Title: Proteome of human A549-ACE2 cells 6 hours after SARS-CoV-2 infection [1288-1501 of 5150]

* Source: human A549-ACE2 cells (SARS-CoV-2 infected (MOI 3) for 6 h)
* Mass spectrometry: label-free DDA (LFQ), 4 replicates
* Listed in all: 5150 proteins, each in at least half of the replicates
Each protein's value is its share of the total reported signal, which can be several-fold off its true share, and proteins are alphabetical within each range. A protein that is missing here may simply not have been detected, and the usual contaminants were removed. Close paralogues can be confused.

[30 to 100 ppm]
Gene name,Accession,Name
AAMP,Q13685,Angio-associated migratory cell protein
ABCD3,P28288,ATP-binding cassette sub-family D member 3
ABHD10,Q9NUJ1,"Palmitoyl-protein thioesterase ABHD10, mitochondrial"
ABRACL,Q9P1F3,Costars family protein ABRACL
ACACA,Q13085,Acetyl-CoA carboxylase 1
ACBD3,Q9H3P7,Golgi resident protein GCP60
ACOT7,O00154,Cytosolic acyl coenzyme A thioester hydrolase
ACTL6A,O96019,Actin-like protein 6A
ADISSP,Q9GZN8,Adipose-secreted signaling protein
AFG3L2,Q9Y4W6,Mitochondrial inner membrane m-AAA protease component AFG3L2
AHNAK2,Q8IVF2,Protein AHNAK2
AIP,O00170,AH receptor-interacting protein
AKR7A2,O43488,Aflatoxin B1 aldehyde reductase member 2
ALDH3A2,P51648,Aldehyde dehydrogenase family 3 member A2
AP1G1,O43747,AP-1 complex subunit gamma-1
AP3B1,O00203,AP-3 complex subunit beta-1
APMAP,Q9HDC9,Adipocyte plasma membrane-associated protein
ARL3,P36405,ADP-ribosylation factor-like protein 3
ARPC1A,Q92747,Actin-related protein 2/3 complex subunit 1A
ARPC5,O15511,Actin-related protein 2/3 complex subunit 5
ATL3,Q6DD88,Atlastin-3
ATOX1,O00244,Copper transport protein ATOX1
ATP5ME,P56385,"ATP synthase F(0) complex subunit e, mitochondrial"
ATP5MK,Q96IX5,"ATP synthase F(0) complex subunit k, mitochondrial"
BID,P55957,BH3-interacting domain death agonist
BLVRA,P53004,Biliverdin reductase A
BPNT1,O95861,"3'(2'),5'-bisphosphate nucleotidase 1"
BRD2,P25440,Bromodomain-containing protein 2
BTF3L4,Q96K17,Transcription factor BTF3 homolog 4
CAB39,Q9Y376,Calcium-binding protein 39
CAPZA2,P47755,F-actin-capping protein subunit alpha-2
CAST,P20810,Calpastatin
CBX1,P83916,Chromobox protein homolog 1
CCDC6,Q16204,Coiled-coil domain-containing protein 6
CDC123,O75794,Translation initiation factor eIF2 assembly protein
CDC73,Q6P1J9,Parafibromin
CDK12,Q9NYV4,Cyclin-dependent kinase 12
CDV3,Q9UKY7,Protein CDV3 homolog
CEP170,Q5SW79,Centrosomal protein of 170 kDa
CFL2,Q9Y281,Cofilin-2
COPS5,Q92905,COP9 signalosome complex subunit 5
COPS8,Q99627,COP9 signalosome complex subunit 8
COX17,Q14061,Cytochrome c oxidase copper chaperone
CSTF3,Q12996,Cleavage stimulation factor subunit 3
CTBP2,P56545,C-terminal-binding protein 2
CUL3,Q13618,Cullin-3
CUTA,O60888,Protein CutA
CYB5A,P00167,Cytochrome b5
CYFIP1,Q7L576,Cytoplasmic FMR1-interacting protein 1
DCXR,Q7Z4W1,L-xylulose reductase
DDX24,Q9GZR7,ATP-dependent RNA helicase DDX24
DDX54,Q8TDD1,ATP-dependent RNA helicase DDX54
DENR,O43583,Density-regulated protein
DHFR,P00374,Dihydrofolate reductase
DNAJA3,Q96EY1,"DnaJ homolog subfamily A member 3, mitochondrial"
DNAJB11,Q9UBS4,DnaJ homolog subfamily B member 11
DNAJB12,Q9NXW2,DnaJ homolog subfamily B member 12
EFHD2,Q96C19,EF-hand domain-containing protein D2
EIF2AK2,P19525,"Interferon-induced, double-stranded RNA-activated protein kinase"
EML4,Q9HC35,Echinoderm microtubule-associated protein-like 4
ENSA,O43768,Alpha-endosulfine
EPS15L1,Q9UBC2,Epidermal growth factor receptor substrate 15-like 1
ERLIN2,O94905,Erlin-2
FAM120A,Q9NZB2,Constitutive coactivator of PPAR-gamma-like protein 1
GALK1,P51570,Galactokinase
GAR1,Q9NY12,H/ACA ribonucleoprotein complex subunit 1
GCLM,P48507,Glutamate--cysteine ligase regulatory subunit
GET3,O43681,ATPase GET3
GIGYF2,Q6Y7W6,GRB10-interacting GYF protein 2
GNAI2,P04899,Guanine nucleotide-binding protein G(i) subunit alpha-2
GPATCH4,Q5T3I0,G patch domain-containing protein 4
GTF2F2,P13984,General transcription factor IIF subunit 2
GYS1,P13807,"Glycogen [starch] synthase, muscle"
H1-0,P07305,Histone H1.0
HDHD5,Q9BXW7,Haloacid dehalogenase-like hydrolase domain-containing 5
HECTD1,Q9ULT8,E3 ubiquitin-protein ligase HECTD1
HELLS,Q9NRZ9,Lymphoid-specific helicase
HGS,O14964,Hepatocyte growth factor-regulated tyrosine kinase substrate
HK2,P52789,Hexokinase-2
HMGN5,P82970,High mobility group nucleosome-binding domain-containing protein 5
HMOX2,P30519,Heme oxygenase 2
HSDL2,Q6YN16,Hydroxysteroid dehydrogenase-like protein 2
HSPBP1,Q9NZL4,Hsp70-binding protein 1
HYPK,Q9NX55,Huntingtin-interacting protein K
IFT27,Q9BW83,Intraflagellar transport protein 27 homolog
IGF2R,P11717,Cation-independent mannose-6-phosphate receptor
ILKAP,Q9H0C8,Integrin-linked kinase-associated serine/threonine phosphatase 2C
ISYNA1,Q9NPH2,Inositol-3-phosphate synthase 1
JPT2,Q9H910,Jupiter microtubule associated homolog 2
KPNA1,P52294,Importin subunit alpha-5
LACTB2,Q53H82,Endoribonuclease LACTB2
LSM12,Q3MHD2,Protein LSM12
LSM3,P62310,U6 snRNA-associated Sm-like protein LSm3
LSM8,O95777,U6 snRNA-associated Sm-like protein LSm8
MACROH2A2,Q9P0M6,Core histone macro-H2A.2
MAD2L1,Q13257,Mitotic spindle assembly checkpoint protein MAD2A
MAZ,P56270,Myc-associated zinc finger protein
MCCC2,Q9HCC0,"Methylcrotonoyl-CoA carboxylase beta chain, mitochondrial"
MIA3,Q5JRA6,Transport and Golgi organization protein 1 homolog
MPST,P25325,3-mercaptopyruvate sulfurtransferase
MRPL46,Q9H2W6,Large ribosomal subunit protein mL46
MRPS23,Q9Y3D9,Small ribosomal subunit protein mS23
MRPS27,Q92552,Small ribosomal subunit protein mS27
MT-CO1,P00395,Cytochrome c oxidase subunit 1
NAE1,Q13564,NEDD8-activating enzyme E1 regulatory subunit
NCKAP1,Q9Y2A7,Nck-associated protein 1
NHERF1,O14745,Na(+)/H(+) exchange regulatory cofactor NHE-RF1
NIPSNAP1,Q9BPW8,Protein NipSnap homolog 1
NNT,Q13423,"NAD(P) transhydrogenase, mitochondrial"
NOB1,Q9ULX3,RNA-binding protein NOB1
NOC2L,Q9Y3T9,Nucleolar complex protein 2 homolog
NOC4L,Q9BVI4,Nucleolar complex protein 4 homolog
NOVA2,Q9UNW9,RNA-binding protein Nova-2
NTPCR,Q9BSD7,Cancer-related nucleoside-triphosphatase
NUCB1,Q02818,Nucleobindin-1
NUP153,P49790,Nuclear pore complex protein Nup153
NUP210,Q8TEM1,Nuclear pore membrane glycoprotein 210
NUP54,Q7Z3B4,Nucleoporin p54
PDE12,Q6L8Q7,"2',5'-phosphodiesterase 12"
PDS5A,Q29RF7,Sister chromatid cohesion protein PDS5 homolog A
PDS5B,Q9NTI5,Sister chromatid cohesion protein PDS5 homolog B
PFDN1,O60925,Prefoldin subunit 1
PGM3,O95394,Phosphoacetylglucosamine mutase
PHPT1,Q9NRX4,14 kDa phosphohistidine phosphatase
PIR,O00625,Pirin
PLAA,Q9Y263,Phospholipase A-2-activating protein
PLRG1,O43660,Pleiotropic regulator 1
POLE3,Q9NRF9,DNA polymerase epsilon subunit 3
POLR2C,P19387,DNA-directed RNA polymerase II subunit RPB3
POLR2H,P52434,"DNA-directed RNA polymerases I, II, and III subunit RPABC3"
PPIL4,Q8WUA2,Peptidyl-prolyl cis-trans isomerase-like 4
PPME1,Q9Y570,Protein phosphatase methylesterase 1
PPP1CB,P62140,Serine/threonine-protein phosphatase PP1-beta catalytic subunit
PPP1R7,Q15435,Protein phosphatase 1 regulatory subunit 7
PPP1R8,Q12972,Nuclear inhibitor of protein phosphatase 1
PRKAR1A,P10644,cAMP-dependent protein kinase type I-alpha regulatory subunit
PRPF3,O43395,U4/U6 small nuclear ribonucleoprotein Prp3
PRPSAP2,O60256,Phosphoribosyl pyrophosphate synthase-associated protein 2
PSPH,P78330,Phosphoserine phosphatase
PTCD3,Q96EY7,Small ribosomal subunit protein mS39
PTPA,Q15257,Serine/threonine-protein phosphatase 2A activator
PTRHD1,Q6GMV3,Putative peptidyl-tRNA hydrolase PTRHD1
QKI,Q96PU8,KH domain-containing RNA-binding protein QKI
RAB1B,Q9H0U4,Ras-related protein Rab-1B
RAB6A,P20340,Ras-related protein Rab-6A
RAC1,P63000,Ras-related C3 botulinum toxin substrate 1
RAE1,P78406,mRNA export factor RAE1
RAP1GDS1,P52306,Rap1 GTPase-GDP dissociation stimulator 1
RBM10,P98175,RNA-binding protein 10
RBM26,Q5T8P6,RNA-binding protein 26
RECQL,P46063,ATP-dependent DNA helicase Q1
RFC2,P35250,Replication factor C subunit 2
RIF1,Q5UIP0,Telomere-associated protein RIF1
RNF20,Q5VTR2,E3 ubiquitin-protein ligase BRE1A
RNPS1,Q15287,RNA-binding protein with serine-rich domain 1
RPAP3,Q9H6T3,RNA polymerase II-associated protein 3
RPF2,Q9H7B2,Ribosome production factor 2 homolog
RPL37A,P61513,Large ribosomal subunit protein eL43
RPS6KA3,P51812,Ribosomal protein S6 kinase alpha-3
RRS1,Q15050,Ribosome biogenesis regulatory protein homolog
RSU1,Q15404,Ras suppressor protein 1
RTN3,O95197,Reticulon-3
RTTN,Q86VV8,Rotatin
SAMHD1,Q9Y3Z3,Deoxynucleoside triphosphate triphosphohydrolase SAMHD1
SAMM50,Q9Y512,Sorting and assembly machinery component 50 homolog
SCAF4,O95104,SR-related and CTD-associated factor 4
SCRIB,Q14160,Protein scribble homolog
SDCBP,O00560,Syntenin-1
SDHB,P21912,"Succinate dehydrogenase [ubiquinone] iron-sulfur subunit, mitochondrial"
SEC22B,O75396,Vesicle-trafficking protein SEC22b
SEC24C,P53992,Protein transport protein Sec24C
SEC61A1/SEC61A2,P61619,Protein transport protein Sec61 subunit alpha isoform 1
SERPINB6,P35237,Serpin B6
SF3B6,Q9Y3B4,Splicing factor 3B subunit 6
SH3GL1,Q99961,Endophilin-A2
SMS,P52788,Spermine synthase
SPAG9,O60271,C-Jun-amino-terminal kinase-interacting protein 4
SQSTM1,Q13501,Sequestosome-1
SRRM1,Q8IYB3,Serine/arginine repetitive matrix protein 1
SRSF5,Q13243,Serine/arginine-rich splicing factor 5
STAM,Q92783,Signal transducing adapter molecule 1
STK26,Q9P289,Serine/threonine-protein kinase 26
SUCLA2,Q9P2R7,"Succinate--CoA ligase [ADP-forming] subunit beta, mitochondrial"
SUCLG1,P53597,"Succinate--CoA ligase [ADP/GDP-forming] subunit alpha, mitochondrial"
SUMO1,P63165,Small ubiquitin-related modifier 1
TFAM,Q00059,"Transcription factor A, mitochondrial"
TM9SF3,Q9HD45,Transmembrane 9 superfamily member 3
TMEM43,Q9BTV4,Transmembrane protein 43
TOMM22,Q9NS69,Mitochondrial import receptor subunit TOM22 homolog
TP53,P04637,Cellular tumor antigen p53
TRIP12,Q14669,E3 ubiquitin-protein ligase TRIP12
TTC1,Q99614,Tetratricopeptide repeat protein 1
TUBB6,Q9BUF5,Tubulin beta-6 chain
TXLNG,Q9NUQ3,Gamma-taxilin
TXNDC12,O95881,Thioredoxin domain-containing protein 12
UAP1,Q16222,UDP-N-acetylhexosamine pyrophosphorylase
UBE2C,O00762,Ubiquitin-conjugating enzyme E2 C
UBE2D1,P51668,Ubiquitin-conjugating enzyme E2 D1
UBE2S,Q16763,Ubiquitin-conjugating enzyme E2 S
UBE2V1,Q13404,Ubiquitin-conjugating enzyme E2 variant 1
UFM1,P61960,Ubiquitin-fold modifier 1
UHRF1,Q96T88,E3 ubiquitin-protein ligase UHRF1
USP10,Q14694,Ubiquitin carboxyl-terminal hydrolase 10
UTP18,Q9Y5J1,U3 small nucleolar RNA-associated protein 18 homolog
UTP20,O75691,Small subunit processome component 20 homolog
VPS29,Q9UBQ0,Vacuolar protein sorting-associated protein 29
VPS4A,Q9UN37,Vacuolar protein sorting-associated protein 4A
WBP11,Q9Y2W2,WW domain-binding protein 11
WDR3,Q9UNX4,WD repeat-containing protein 3
WDR36,Q8NI36,WD repeat-containing protein 36
YLPM1,P49750,YLP motif-containing protein 1
ZC3H14,Q6PJT7,Zinc finger CCCH domain-containing protein 14
ZMPSTE24,O75844,CAAX prenyl protease 1 homolog
ZNRD2,O60232,Protein ZNRD2